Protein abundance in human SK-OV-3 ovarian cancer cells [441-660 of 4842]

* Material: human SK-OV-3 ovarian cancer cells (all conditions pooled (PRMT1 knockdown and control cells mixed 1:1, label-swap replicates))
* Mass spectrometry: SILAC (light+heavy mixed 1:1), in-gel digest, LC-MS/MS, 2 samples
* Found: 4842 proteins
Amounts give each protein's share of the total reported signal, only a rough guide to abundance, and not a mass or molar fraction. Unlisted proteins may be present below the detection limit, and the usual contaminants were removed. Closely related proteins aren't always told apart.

* SRSF7 (Serine/arginine-rich splicing factor 7) [Q16629] [0.045%]
* NACA (Nascent polypeptide-associated complex subunit alpha) [Q13765] [0.045%]
* CTNNA1 (Catenin alpha-1) [P35221] [0.045%]
* SET/SETSIP (Protein SET) [Q01105] [0.045%]
* TSN (Translin) [Q15631] [0.045%]
* SRSF1 (Serine/arginine-rich splicing factor 1) [Q07955] [0.044%]
* RPS6 (Small ribosomal subunit protein eS6) [P62753] [0.044%]
* CAVIN3 (Caveolae-associated protein 3) [Q969G5] [0.044%]
* UGGT1 (UDP-glucose:glycoprotein glucosyltransferase 1) [Q9NYU2] [0.044%]
* RPL18 (Large ribosomal subunit protein eL18) [Q07020] [0.044%]
* SSR4 (Translocon-associated protein subunit delta) [P51571] [0.044%]
* DDX1 (ATP-dependent RNA helicase DDX1) [Q92499] [0.044%]
* STOML2 (Stomatin-like protein 2, mitochondrial) [Q9UJZ1] [0.044%]
* PHB1 (Prohibitin 1) [P35232] [0.044%]
* PSMA4 (Proteasome subunit alpha type-4) [P25789] [0.044%]
* PPP1CA (Serine/threonine-protein phosphatase PP1-alpha catalytic subunit) [P62136] [0.043%]
* TUBB6 (Tubulin beta-6 chain) [Q9BUF5] [0.043%]
* KHDRBS1 (KH domain-containing, RNA-binding, signal transduction-associated protein 1) [Q07666] [0.043%]
* SNX3 (Sorting nexin-3) [O60493] [0.043%]
* RPL30 (Large ribosomal subunit protein eL30) [P62888] [0.042%]
* CAPZA1 (F-actin-capping protein subunit alpha-1) [P52907] [0.042%]
* PSMD14 (26S proteasome non-ATPase regulatory subunit 14) [O00487] [0.042%]
* ECPAS (Proteasome adapter and scaffold protein ECM29) [Q5VYK3] [0.041%]
* EFTUD2 (116 kDa U5 small nuclear ribonucleoprotein component) [Q15029] [0.041%]
* OTUB1 (Ubiquitin thioesterase OTUB1) [Q96FW1] [0.041%]
* RPL27 (Large ribosomal subunit protein eL27) [P61353] [0.041%]
* GMPS (GMP synthase [glutamine-hydrolyzing]) [P49915] [0.041%]
* VAT1 (Synaptic vesicle membrane protein VAT-1 homolog) [Q99536] [0.041%]
* LTA4H (Leukotriene A-4 hydrolase) [P09960] [0.041%]
* H2BC21 (Histone H2B type 2-E) [Q16778] [0.04%]
* SUB1 (Activated RNA polymerase II transcriptional coactivator p15) [P53999] [0.04%]
* AGPS (Alkyldihydroxyacetonephosphate synthase, peroxisomal) [O00116] [0.04%]
* SF3B2 (Splicing factor 3B subunit 2) [Q13435] [0.04%]
* COL12A1 (Collagen alpha-1(XII) chain) [Q99715] [0.04%]
* SERPINB6 (Serpin B6) [P35237] [0.04%]
* ECI1 (Enoyl-CoA delta isomerase 1, mitochondrial) [P42126] [0.04%]
* ANXA11 (Annexin A11) [P50995] [0.04%]
* ARCN1 (Coatomer subunit delta) [P48444] [0.04%]
* CDC42BPB (Serine/threonine-protein kinase MRCK beta) [Q9Y5S2] [0.04%]
* CAPZB (F-actin-capping protein subunit beta) [P47756] [0.039%]
* COTL1 (Coactosin-like protein) [Q14019] [0.039%]
* SAR1A (Small COPII coat GTPase SAR1A) [Q9NR31] [0.039%]
* DDOST (Dolichyl-diphosphooligosaccharide--protein glycosyltransferase 48 kDa subunit) [P39656] [0.039%]
* SH3BGRL3 (SH3 domain-binding glutamic acid-rich-like protein 3) [Q9H299] [0.039%]
* RNH1 (Ribonuclease inhibitor) [P13489] [0.039%]
* RPL22 (Large ribosomal subunit protein eL22) [P35268] [0.039%]
* PARP1 (Poly [ADP-ribose] polymerase 1) [P09874] [0.039%]
* NAP1L4 (Nucleosome assembly protein 1-like 4) [Q99733] [0.039%]
* NAP1L1 (Nucleosome assembly protein 1-like 1) [P55209] [0.039%]
* CACYBP (Calcyclin-binding protein) [Q9HB71] [0.039%]
* CPNE3 (Copine-3) [O75131] [0.039%]
* HNRNPR (Heterogeneous nuclear ribonucleoprotein R) [O43390] [0.039%]
* RUVBL1 (RuvB-like 1) [Q9Y265] [0.038%]
* IPO7 (Importin-7) [O95373] [0.038%]
* PSMD13 (26S proteasome non-ATPase regulatory subunit 13) [Q9UNM6] [0.038%]
* PSAT1 (Phosphoserine aminotransferase) [Q9Y617] [0.038%]
* MAT2A (S-adenosylmethionine synthase isoform type-2) [P31153] [0.038%]
* SMC1A (Structural maintenance of chromosomes protein 1A) [Q14683] [0.038%]
* CAPN1 (Calpain-1 catalytic subunit) [P07384] [0.038%]
* RAB1B (Ras-related protein Rab-1B) [Q9H0U4] [0.037%]
* RPL17 (Large ribosomal subunit protein uL22) [P18621] [0.037%]
* MYO1C (Unconventional myosin-Ic) [O00159] [0.037%]
* FKBP3 (Peptidyl-prolyl cis-trans isomerase FKBP3) [Q00688] [0.037%]
* YARS1 (Tyrosine--tRNA ligase, cytoplasmic) [P54577] [0.037%]
* GFPT1 (Glutamine--fructose-6-phosphate aminotransferase [isomerizing] 1) [Q06210] [0.037%]
* RAB21 (Ras-related protein Rab-21) [Q9UL25] [0.037%]
* SUPT16H (FACT complex subunit SPT16) [Q9Y5B9] [0.037%]
* NCKAP1 (Nck-associated protein 1) [Q9Y2A7] [0.037%]
* SEPTIN7 (Septin-7) [Q16181] [0.037%]
* TXN (Thioredoxin) [P10599] [0.037%]
* PSMC3 (26S proteasome regulatory subunit 6A) [P17980] [0.037%]
* TAGLN (Transgelin) [Q01995] [0.036%]
* PSMB2 (Proteasome subunit beta type-2) [P49721] [0.036%]
* EHD2 (EH domain-containing protein 2) [Q9NZN4] [0.036%]
* PSMD7 (26S proteasome non-ATPase regulatory subunit 7) [P51665] [0.036%]
* THRAP3 (Thyroid hormone receptor-associated protein 3) [Q9Y2W1] [0.036%]
* PCMT1 (Protein-L-isoaspartate(D-aspartate) O-methyltransferase) [P22061] [0.036%]
* ACAT1 (Acetyl-CoA acetyltransferase, mitochondrial) [P24752] [0.036%]
* EEA1 (Early endosome antigen 1) [Q15075] [0.036%]
* NME1 (Nucleoside diphosphate kinase A) [P15531] [0.036%]
* COX4I1 (Cytochrome c oxidase subunit 4 isoform 1, mitochondrial) [P13073] [0.036%]
* ANPEP (Aminopeptidase N) [P15144] [0.036%]
* ALCAM (CD166 antigen) [Q13740] [0.036%]
* SDHA (Succinate dehydrogenase [ubiquinone] flavoprotein subunit, mitochondrial) [P31040] [0.035%]
* DSTN (Destrin) [P60981] [0.035%]
* NPLOC4 (Nuclear protein localization protein 4 homolog) [Q8TAT6] [0.035%]
* TWF1 (Twinfilin-1) [Q12792] [0.035%]
* DCTN1 (Dynactin subunit 1) [Q14203] [0.035%]
* SMC2 (Structural maintenance of chromosomes protein 2) [O95347] [0.035%]
* VAMP3 (Vesicle-associated membrane protein 3) [Q15836] [0.035%]
* EIF3E (Eukaryotic translation initiation factor 3 subunit E) [P60228] [0.035%]
* ELOB (Elongin-B) [Q15370] [0.035%]
* ACO2 (Aconitate hydratase, mitochondrial) [Q99798] [0.035%]
* RPL21 (Large ribosomal subunit protein eL21) [P46778] [0.034%]
* CSDE1 (Cold shock domain-containing protein E1) [O75534] [0.034%]
* ARPC5 (Actin-related protein 2/3 complex subunit 5) [O15511] [0.034%]
* SARS1 (Serine--tRNA ligase, cytoplasmic) [P49591] [0.034%]
* TMPO (Lamina-associated polypeptide 2, isoform alpha) [P42166] [0.034%]
* SRSF2 (Serine/arginine-rich splicing factor 2) [Q01130] [0.034%]
* RAC1/RAC2 (Ras-related C3 botulinum toxin substrate 1) [P63000] [0.033%]
* LRRC47 (Leucine-rich repeat-containing protein 47) [Q8N1G4] [0.033%]
* NARS1 (Asparagine--tRNA ligase, cytoplasmic) [O43776] [0.033%]
* SLC25A6 (ADP/ATP translocase 3) [P12236] [0.033%]
* CKAP5 (Cytoskeleton-associated protein 5) [Q14008] [0.033%]
* BLVRB (Flavin reductase (NADPH)) [P30043] [0.033%]
* EDC4 (Enhancer of mRNA-decapping protein 4) [Q6P2E9] [0.033%]
* ETFB (Electron transfer flavoprotein subunit beta) [P38117] [0.033%]
* DPP3 (Dipeptidyl peptidase 3) [Q9NY33] [0.033%]
* HPRT1 (Hypoxanthine-guanine phosphoribosyltransferase) [P00492] [0.033%]
* SMC4 (Structural maintenance of chromosomes protein 4) [Q9NTJ3] [0.033%]
* RPL18A (Large ribosomal subunit protein eL20) [Q02543] [0.032%]
* MAPRE1 (Microtubule-associated protein RP/EB family member 1) [Q15691] [0.032%]
* TFRC (Transferrin receptor protein 1) [P02786] [0.032%]
* ACOT7 (Cytosolic acyl coenzyme A thioester hydrolase) [O00154] [0.032%]
* AKR1C1 (Aldo-keto reductase family 1 member C1) [Q04828] [0.032%]
* SRSF6 (Serine/arginine-rich splicing factor 6) [Q13247] [0.032%]
* TXNDC5 (Thioredoxin domain-containing protein 5) [Q8NBS9] [0.032%]
* EIF3L (Eukaryotic translation initiation factor 3 subunit L) [Q9Y262] [0.032%]
* STAT1 (Signal transducer and activator of transcription 1-alpha/beta) [P42224] [0.032%]
* AFG3L2 (Mitochondrial inner membrane m-AAA protease component AFG3L2) [Q9Y4W6] [0.032%]
* ANP32B (Acidic leucine-rich nuclear phosphoprotein 32 family member B) [Q92688] [0.032%]
* CDC42 (Cell division control protein 42 homolog) [P60953] [0.032%]
* CHD4 (Chromodomain-helicase-DNA-binding protein 4) [Q14839] [0.032%]
* AP2A1 (AP-2 complex subunit alpha-1) [O95782] [0.031%]
* LONP1 (Lon protease homolog, mitochondrial) [P36776] [0.031%]
* PSMA2 (Proteasome subunit alpha type-2) [P25787] [0.031%]
* ETHE1 (Persulfide dioxygenase ETHE1, mitochondrial) [O95571] [0.031%]
* AP3B1 (AP-3 complex subunit beta-1) [O00203] [0.031%]
* HM13 (Signal peptide peptidase) [Q8TCT9] [0.031%]
* SCP2 (Sterol carrier protein 2) [P22307] [0.031%]
* RBM14 (RNA-binding protein 14) [Q96PK6] [0.031%]
* RPL28 (Large ribosomal subunit protein eL28) [P46779] [0.03%]
* GRHPR (Glyoxylate reductase/hydroxypyruvate reductase) [Q9UBQ7] [0.03%]
* RPL27A (Large ribosomal subunit protein uL15) [P46776] [0.03%]
* HNRNPUL2 (Heterogeneous nuclear ribonucleoprotein U-like protein 2) [Q1KMD3] [0.03%]
* SOD2 (Superoxide dismutase [Mn], mitochondrial) [P04179] [0.03%]
* ALYREF (THO complex subunit 4) [Q86V81] [0.03%]
* CSTB (Cystatin-B) [P04080] [0.03%]
* S100A13 (Protein S100-A13) [Q99584] [0.03%]
* FBL (rRNA 2'-O-methyltransferase fibrillarin) [P22087] [0.03%]
* PSMB4 (Proteasome subunit beta type-4) [P28070] [0.03%]
* ATP5ME (ATP synthase F(0) complex subunit e, mitochondrial) [P56385] [0.03%]
* LAMC1 (Laminin subunit gamma-1) [P11047] [0.03%]
* DBN1 (Drebrin) [Q16643] [0.03%]
* CRIP2 (Cysteine-rich protein 2) [P52943] [0.03%]
* SOD1 (Superoxide dismutase [Cu-Zn]) [P00441] [0.03%]
* SERPINB5 (Serpin B5) [P36952] [0.03%]
* SRSF9 (Serine/arginine-rich splicing factor 9) [Q13242] [0.03%]
* EIF5B (Eukaryotic translation initiation factor 5B) [O60841] [0.029%]
* PTK7 (Inactive tyrosine-protein kinase 7) [Q13308] [0.029%]
* BLMH (Bleomycin hydrolase) [Q13867] [0.029%]
* DTYMK (Thymidylate kinase) [P23919] [0.029%]
* RPL24 (Large ribosomal subunit protein eL24) [P83731] [0.029%]
* UGP2 (UTP--glucose-1-phosphate uridylyltransferase) [Q16851] [0.029%]
* PSMD8 (26S proteasome non-ATPase regulatory subunit 8) [P48556] [0.029%]
* TPM3 (Tropomyosin alpha-3 chain) [P06753] [0.029%]
* QARS1 (Glutamine--tRNA ligase) [P47897] [0.029%]
* RPL9 (Large ribosomal subunit protein uL6) [P32969] [0.029%]
* MAP2K2 (Dual specificity mitogen-activated protein kinase kinase 2) [P36507] [0.029%]
* SH3GL1 (Endophilin-A2) [Q99961] [0.029%]
* STAT3 (Signal transducer and activator of transcription 3) [P40763] [0.029%]
* RTRAF (RNA transcription, translation and transport factor protein) [Q9Y224] [0.029%]
* RBBP7 (Histone-binding protein RBBP7) [Q16576] [0.029%]
* EIF5 (Eukaryotic translation initiation factor 5) [P55010] [0.029%]
* ATL3 (Atlastin-3) [Q6DD88] [0.029%]
* BSG (Basigin) [P35613] [0.029%]
* EIF4G2 (Eukaryotic translation initiation factor 4 gamma 2) [P78344] [0.029%]
* SNRNP70 (U1 small nuclear ribonucleoprotein 70 kDa) [P08621] [0.029%]
* SMC3 (Structural maintenance of chromosomes protein 3) [Q9UQE7] [0.029%]
* ITGB4 (Integrin beta-4) [P16144] [0.029%]
* PUF60 (Poly(U)-binding-splicing factor PUF60) [Q9UHX1] [0.029%]
* PYGL (Glycogen phosphorylase, liver form) [P06737] [0.028%]
* S100A16 (Protein S100-A16) [Q96FQ6] [0.028%]
* ATAD3A/ATAD3B (ATPase family AAA domain-containing protein 3A) [Q9NVI7] [0.028%]
* ETF1 (Eukaryotic peptide chain release factor subunit 1) [P62495] [0.028%]
* CNDP2 (Cytosolic non-specific dipeptidase) [Q96KP4] [0.028%]
* SRSF3 (Serine/arginine-rich splicing factor 3) [P84103] [0.028%]
* SNRPD2 (Small nuclear ribonucleoprotein Sm D2) [P62316] [0.028%]
* MYO1B (Unconventional myosin-Ib) [O43795] [0.028%]
* TMED9 (Transmembrane emp24 domain-containing protein 9) [Q9BVK6] [0.028%]
* CAPN2 (Calpain-2 catalytic subunit) [P17655] [0.028%]
* B2M (Beta-2-microglobulin) [P61769] [0.028%]
* ANP32A (Acidic leucine-rich nuclear phosphoprotein 32 family member A) [P39687] [0.028%]
* PTGR1 (Prostaglandin reductase 1) [Q14914] [0.028%]
* SSBP1 (Single-stranded DNA-binding protein, mitochondrial) [Q04837] [0.028%]
* SEC23A (Protein transport protein Sec23A) [Q15436] [0.028%]
* UFD1 (Ubiquitin recognition factor in ER-associated degradation protein 1) [Q92890] [0.028%]
* SRRM2 (Serine/arginine repetitive matrix protein 2) [Q9UQ35] [0.028%]
* EPS8L2 (Epidermal growth factor receptor kinase substrate 8-like protein 2) [Q9H6S3] [0.028%]
* DAD1 (Dolichyl-diphosphooligosaccharide--protein glycosyltransferase subunit DAD1) [P61803] [0.028%]
* USP14 (Ubiquitin carboxyl-terminal hydrolase 14) [P54578] [0.028%]
* VPS26A (Vacuolar protein sorting-associated protein 26A) [O75436] [0.028%]
* ARPC3 (Actin-related protein 2/3 complex subunit 3) [O15145] [0.027%]
* UQCRC2 (Cytochrome b-c1 complex subunit 2, mitochondrial) [P22695] [0.027%]
* RCC2 (Protein RCC2) [Q9P258] [0.027%]
* TPD52L2 (Tumor protein D54) [O43399] [0.027%]
* SNRPB (Small nuclear ribonucleoprotein-associated proteins B and B') [P14678] [0.027%]
* SPCS2 (Signal peptidase complex subunit 2) [Q15005] [0.027%]
* NOMO1 (BOS complex subunit NOMO1) [Q15155] [0.027%]
* SSRP1 (FACT complex subunit SSRP1) [Q08945] [0.027%]
* EHD4 (EH domain-containing protein 4) [Q9H223] [0.027%]
* GART (Trifunctional purine biosynthetic protein adenosine-3) [P22102] [0.027%]
* ANXA3 (Annexin A3) [P12429] [0.027%]
* BCLAF1 (Bcl-2-associated transcription factor 1) [Q9NYF8] [0.026%]
* NOP56 (Nucleolar protein 56) [O00567] [0.026%]
* CAPRIN1 (Caprin-1) [Q14444] [0.026%]
* SF3A1 (Splicing factor 3A subunit 1) [Q15459] [0.026%]
* TRIM25 (E3 ubiquitin/ISG15 ligase TRIM25) [Q14258] [0.026%]
* SRP72 (Signal recognition particle subunit SRP72) [O76094] [0.026%]
* AK1 (Adenylate kinase isoenzyme 1) [P00568] [0.026%]
* RAD23B (UV excision repair protein RAD23 homolog B) [P54727] [0.026%]
* SAFB (Scaffold attachment factor B1) [Q15424] [0.026%]
* AKR1D1 (Aldo-keto reductase family 1 member D1) [P51857] [0.026%]
* ACP1 (Low molecular weight phosphotyrosine protein phosphatase) [P24666] [0.026%]
* MYL12A/MYL12B/MYL9 (Myosin regulatory light chain 12A) [P19105] [0.026%]
* SLC25A24 (Mitochondrial adenyl nucleotide antiporter SLC25A24) [Q6NUK1] [0.026%]
* ACAT2 (Acetyl-CoA acetyltransferase, cytosolic) [Q9BWD1] [0.026%]
* CLIC4 (Chloride intracellular channel protein 4) [Q9Y696] [0.026%]
* PRPS1 (Ribose-phosphate pyrophosphokinase 1) [P60891] [0.026%]
* MYO18A (Unconventional myosin-XVIIIa) [Q92614] [0.026%]